EI24 autophagy associated transmembrane protein (EI24), Chlorocebus sabaeus

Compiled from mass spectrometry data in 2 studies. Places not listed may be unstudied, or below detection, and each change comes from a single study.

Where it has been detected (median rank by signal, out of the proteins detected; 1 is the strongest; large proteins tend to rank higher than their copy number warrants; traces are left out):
  COS-7 cells; no. 3000 of 7900 (1 study)
  Vero E6 cells; no. 2300 of 4000 (1 study)
  Vero E6 cells (Chlorocebus sabaeus with Severe acute respiratory syndrome coronavirus 2); no. 2800 of 4300 (1 study)